Human kidney cortex interstitium with mild (stage 1) fibrosis in IgG4-related tubulointerstitial nephritis (rows 1–192 of 963)

IgG4-related tubulointerstitial nephritis is an immune-mediated kidney disease in which IgG4-bearing plasma cells and other immune cells infiltrate the space between tubules and a characteristic swirling (storiform) fibrosis develops. Interstitial regions of the renal cortex judged histologically to show mild, stage 1 fibrosis were cut by laser microdissection from formalin-fixed, paraffin-embedded biopsy sections of a single patient. The proteins were extracted and measured by label-free data-independent mass spectrometry.

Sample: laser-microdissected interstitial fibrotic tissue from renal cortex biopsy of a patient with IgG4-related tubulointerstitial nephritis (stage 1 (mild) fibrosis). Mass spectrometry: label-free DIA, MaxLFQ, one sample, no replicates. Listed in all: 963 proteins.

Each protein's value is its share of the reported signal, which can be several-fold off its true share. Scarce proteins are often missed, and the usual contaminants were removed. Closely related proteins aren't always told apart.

1. H4C1 (Histone H4): 17%
2. ACTB/ACTG1 (Actin, cytoplasmic 1): 8.4%
3. RPL22 (Large ribosomal subunit protein eL22): 2.4%
4. H2BC12/H2BC12L/H2BC4 (Histone H2B type 1-K): 2.1%
5. RPS25 (Small ribosomal subunit protein eS25): 1.8%
6. EEF1A1/EEF1A1P5 (Elongation factor 1-alpha 1): 1.7%
7. H1-4 (Histone H1.4): 1.1%
8. H3-7 (Histone H3-7): 1.1%
9. RPS27A (Ubiquitin-ribosomal protein eS31 fusion protein): 1.1%
10. VIM (Vimentin): 0.97%
11. PFN1 (Profilin-1): 0.76%
12. GAPDH (Glyceraldehyde-3-phosphate dehydrogenase): 0.76%
13. ALB (Albumin): 0.74%
14. RPS9 (Small ribosomal subunit protein uS4): 0.7%
15. HNRNPA2B1 (Heterogeneous nuclear ribonucleoproteins A2/B1): 0.67%
16. H1-5 (Histone H1.5): 0.66%
17. RPL4 (Large ribosomal subunit protein uL4): 0.65%
18. RACK1 (Small ribosomal subunit protein RACK1): 0.61%
19. RPSA (Small ribosomal subunit protein uS2): 0.6%
20. TUBB (Tubulin beta chain): 0.6%
21. RPS16 (Small ribosomal subunit protein uS9): 0.59%
22. H2AC20/H2AC18 (Histone H2A type 2-C): 0.59%
23. H3C1/H3-3A/H3C15 (Histone H3.1): 0.58%
24. RPL18 (Large ribosomal subunit protein eL18): 0.56%
25. SRSF6 (Serine/arginine-rich splicing factor 6): 0.53%
26. RPL6 (Large ribosomal subunit protein eL6): 0.47%
27. HSPA8 (Heat shock cognate 71 kDa protein): 0.44%
28. HSP90B1 (Endoplasmin): 0.44%
29. GNAI2 (Guanine nucleotide-binding protein G(i) subunit alpha-2): 0.43%
30. TPM3 (Tropomyosin alpha-3 chain): 0.42%
31. H2BC26 (Histone H2B type 3-B): 0.41%
32. RPS23 (Small ribosomal subunit protein uS12): 0.41%
33. RPL7 (Large ribosomal subunit protein uL30): 0.4%
34. RPS21 (Small ribosomal subunit protein eS21): 0.39%
35. RPS3 (Small ribosomal subunit protein uS3): 0.38%
36. RPS8 (Small ribosomal subunit protein eS8): 0.38%
37. HNRNPK (Heterogeneous nuclear ribonucleoprotein K): 0.37%
38. RPL29 (Large ribosomal subunit protein eL29): 0.35%
39. PRDX1 (Peroxiredoxin-1): 0.33%
40. HSP90AB1 (Heat shock protein HSP 90-beta): 0.33%
41. RPS13 (Small ribosomal subunit protein uS15): 0.33%
42. RPS14 (Small ribosomal subunit protein uS11): 0.3%
43. CLIC1 (Chloride intracellular channel protein 1): 0.3%
44. RPS18 (Small ribosomal subunit protein uS13): 0.29%
45. ENO1 (Alpha-enolase): 0.29%
46. SRRM2 (Serine/arginine repetitive matrix protein 2): 0.29%
47. RPL21 (Large ribosomal subunit protein eL21): 0.28%
48. VCP (Transitional endoplasmic reticulum ATPase): 0.28%
49. RPL38 (Large ribosomal subunit protein eL38): 0.28%
50. COL1A1 (Collagen alpha-1(I) chain): 0.27%
51. EIF4A1 (Eukaryotic initiation factor 4A-I): 0.26%
52. CAPG (Macrophage-capping protein): 0.26%
53. RPL14 (Large ribosomal subunit protein eL14): 0.26%
54. SNRPD3 (Small nuclear ribonucleoprotein Sm D3): 0.26%
55. TUBA1A (Tubulin alpha-1A chain): 0.25%
56. RPL35 (Large ribosomal subunit protein uL29): 0.25%
57. RPL28 (Large ribosomal subunit protein eL28): 0.24%
58. HSPA5 (Endoplasmic reticulum chaperone BiP): 0.23%
59. PKM (Pyruvate kinase PKM): 0.23%
60. RPLP0 (Large ribosomal subunit protein uL10): 0.22%
61. RPL15 (Large ribosomal subunit protein eL15): 0.22%
62. SND1 (Staphylococcal nuclease domain-containing protein 1): 0.22%
63. STMN1 (Stathmin): 0.22%
64. RAN (GTP-binding nuclear protein Ran): 0.22%
65. SNRPE (Small nuclear ribonucleoprotein E): 0.22%
66. HNRNPA1 (Heterogeneous nuclear ribonucleoprotein A1): 0.21%
67. HMGA1 (High mobility group protein HMG-I/HMG-Y): 0.21%
68. ACTR3 (Actin-related protein 3): 0.2%
69. ALDOA (Fructose-bisphosphate aldolase A): 0.2%
70. SEPTIN1 (Septin-1): 0.19%
71. LMNB1 (Lamin-B1): 0.19%
72. ANXA6 (Annexin A6): 0.19%
73. NCL (Nucleolin): 0.18%
74. DHX9 (ATP-dependent RNA helicase A): 0.18%
75. EIF3CL/EIF3C (Eukaryotic translation initiation factor 3 subunit C-like protein): 0.18%
76. TPI1 (Triosephosphate isomerase): 0.18%
77. RPS10 (Small ribosomal subunit protein eS10): 0.18%
78. CAPZB (F-actin-capping protein subunit beta): 0.18%
79. RPL5 (Large ribosomal subunit protein uL18): 0.18%
80. DSP (Desmoplakin): 0.17%
81. ARPC5 (Actin-related protein 2/3 complex subunit 5): 0.17%
82. IGHG1 (Immunoglobulin heavy constant gamma 1): 0.17%
83. PTPRC (Receptor-type tyrosine-protein phosphatase C): 0.17%
84. PPIA (Peptidyl-prolyl cis-trans isomerase A): 0.17%
85. IQGAP1 (Ras GTPase-activating-like protein IQGAP1): 0.17%
86. RPL27 (Large ribosomal subunit protein eL27): 0.17%
87. IL16 (Pro-interleukin-16): 0.17%
88. COL6A3 (Collagen alpha-3(VI) chain): 0.17%
89. TAGLN2 (Transgelin-2): 0.16%
90. RPL10 (Large ribosomal subunit protein uL16): 0.16%
91. CORO1A (Coronin-1A): 0.16%
92. MSN (Moesin): 0.16%
93. MYL6 (Myosin light polypeptide 6): 0.16%
94. ACTN4 (Alpha-actinin-4): 0.16%
95. RPL13 (Large ribosomal subunit protein eL13): 0.15%
96. HCLS1 (Hematopoietic lineage cell-specific protein): 0.15%
97. UBE2N/UBE2NL (Ubiquitin-conjugating enzyme E2 N): 0.15%
98. PDIA3 (Protein disulfide-isomerase A3): 0.15%
99. SEPTIN9 (Septin-9): 0.15%
100. PRKCSH (Glucosidase 2 subunit beta): 0.15%
101. PGK1 (Phosphoglycerate kinase 1): 0.15%
102. H2AC4/H2AC25/H2AC6 (Histone H2A type 1-B/E): 0.15%
103. ARPC3 (Actin-related protein 2/3 complex subunit 3): 0.15%
104. GPI (Glucose-6-phosphate isomerase): 0.15%
105. SERBP1 (SERPINE1 mRNA-binding protein 1): 0.15%
106. PMM2 (Phosphomannomutase 2): 0.15%
107. GIMAP4 (GTPase IMAP family member 4): 0.14%
108. TMPO (Lamina-associated polypeptide 2, isoforms beta/gamma): 0.14%
109. ATP5F1A (ATP synthase F(1) complex subunit alpha, mitochondrial): 0.14%
110. RPS12 (Small ribosomal subunit protein eS12): 0.14%
111. CBR1 (Carbonyl reductase [NADPH] 1): 0.14%
112. SRSF1 (Serine/arginine-rich splicing factor 1): 0.14%
113. HSD17B10 (3-hydroxyacyl-CoA dehydrogenase type-2): 0.14%
114. CAPZA1 (F-actin-capping protein subunit alpha-1): 0.14%
115. COL6A1 (Collagen alpha-1(VI) chain): 0.14%
116. EIF4B (Eukaryotic translation initiation factor 4B): 0.14%
117. LCP1 (Plastin-2): 0.14%
118. TALDO1 (Transaldolase): 0.14%
119. LAP3 (Cytosol aminopeptidase): 0.14%
120. RPS7 (Small ribosomal subunit protein eS7): 0.14%
121. RPS3A (Small ribosomal subunit protein eS1): 0.14%
122. CAPN1 (Calpain-1 catalytic subunit): 0.14%
123. YWHAZ (14-3-3 protein zeta/delta): 0.14%
124. RPL23A (Large ribosomal subunit protein uL23): 0.13%
125. VAT1 (Synaptic vesicle membrane protein VAT-1 homolog): 0.13%
126. RPL8 (Large ribosomal subunit protein uL2): 0.13%
127. CALM1/CALM2/CALM3 (Calmodulin-1): 0.13%
128. MTDH (Protein LYRIC): 0.13%
129. DDX39B (Spliceosome RNA helicase DDX39B): 0.13%
130. HNRNPU (Heterogeneous nuclear ribonucleoprotein U): 0.13%
131. CNDP2 (Cytosolic non-specific dipeptidase): 0.13%
132. GDI2 (Rab GDP dissociation inhibitor beta): 0.13%
133. HNRNPM (Heterogeneous nuclear ribonucleoprotein M): 0.13%
134. PDHA1 (Pyruvate dehydrogenase E1 component subunit alpha, somatic form, mitochondrial): 0.12%
135. GMFG (Glia maturation factor gamma): 0.12%
136. HMGB1 (High mobility group protein B1): 0.12%
137. HNRNPD (Heterogeneous nuclear ribonucleoprotein D0): 0.12%
138. RPL27A (Large ribosomal subunit protein uL15): 0.12%
139. TYMP (Thymidine phosphorylase): 0.12%
140. TUFM (Elongation factor Tu, mitochondrial): 0.12%
141. SRSF7 (Serine/arginine-rich splicing factor 7): 0.12%
142. ARPC4 (Actin-related protein 2/3 complex subunit 4): 0.12%
143. CFL1 (Cofilin-1): 0.12%
144. HNRNPC (Heterogeneous nuclear ribonucleoproteins C1/C2): 0.12%
145. RPS19 (Small ribosomal subunit protein eS19): 0.12%
146. RPL13A (Large ribosomal subunit protein uL13): 0.11%
147. RPL36 (Large ribosomal subunit protein eL36): 0.11%
148. SARNP (SAP domain-containing ribonucleoprotein): 0.11%
149. EIF4H (Eukaryotic translation initiation factor 4H): 0.11%
150. FLNA (Filamin-A): 0.11%
151. RPL26 (Large ribosomal subunit protein uL24): 0.11%
152. WIPF1 (WAS/WASL-interacting protein family member 1): 0.11%
153. ILF2 (Interleukin enhancer-binding factor 2): 0.11%
154. LMNA (Prelamin-A/C): 0.11%
155. LSM3 (U6 snRNA-associated Sm-like protein LSm3): 0.11%
156. WDR1 (WD repeat-containing protein 1): 0.11%
157. SRI (Sorcin): 0.11%
158. EIF4G1 (Eukaryotic translation initiation factor 4 gamma 1): 0.11%
159. RAC2 (Ras-related C3 botulinum toxin substrate 2): 0.11%
160. G3BP1 (Ras GTPase-activating protein-binding protein 1): 0.11%
161. FUBP1 (Far upstream element-binding protein 1): 0.1%
162. ABHD14B (Putative protein-lysine deacylase ABHD14B): 0.1%
163. RRBP1 (Ribosome-binding protein 1): 0.1%
164. NACA (Nascent polypeptide-associated complex subunit alpha, muscle-specific form): 0.1%
165. RPS2 (Small ribosomal subunit protein uS5): 0.1%
166. UBA1 (Ubiquitin-like modifier-activating enzyme 1): 0.1%
167. HSPA1A/HSPA1B (Heat shock 70 kDa protein 1A): 0.1%
168. PDLIM7 (PDZ and LIM domain protein 7): 0.1%
169. MDH2 (Malate dehydrogenase, mitochondrial): 0.1%
170. SUB1 (Activated RNA polymerase II transcriptional coactivator p15): 0.1%
171. NAGK (N-acetyl-D-glucosamine kinase): 0.099%
172. MYH9 (Myosin-9): 0.099%
173. COL6A2 (Collagen alpha-2(VI) chain): 0.099%
174. TXNDC5 (Thioredoxin domain-containing protein 5): 0.097%
175. RPS20 (Small ribosomal subunit protein uS10): 0.097%
176. TUBB4B (Tubulin beta-4B chain): 0.097%
177. HSPB1 (Heat shock protein beta-1): 0.096%
178. GSS (Glutathione synthetase): 0.096%
179. EEF2 (Elongation factor 2): 0.095%
180. CS (Citrate synthase, mitochondrial): 0.095%
181. SET (Protein SET): 0.095%
182. SNRPGP15/SNRPG (Putative small nuclear ribonucleoprotein G-like protein 15): 0.095%
183. ANXA5 (Annexin A5): 0.095%
184. LGALS3 (Galectin-3): 0.094%
185. PRDX4 (Peroxiredoxin-4): 0.094%
186. HSPA9 (Stress-70 protein, mitochondrial): 0.094%
187. RPS28 (Small ribosomal subunit protein eS28): 0.093%
188. EZR (Ezrin): 0.092%
189. HMGB2 (High mobility group protein B2): 0.092%
190. GYG1 (Glycogenin-1): 0.091%
191. SRP14 (Signal recognition particle 14 kDa protein): 0.091%
192. RPL10A (Large ribosomal subunit protein uL1): 0.091%

Histones and many ribosomal proteins lead the list, consistent with a cell-rich interstitium, which in this disease is heavily infiltrated by immune cells. Vimentin, collagen I and the basement membrane proteoglycan perlecan (HSPG2) reflect the stromal and fibrotic matrix, and albumin likely comes from plasma within the tissue. All material comes from one patient, so the list describes that patient rather than the disease in general.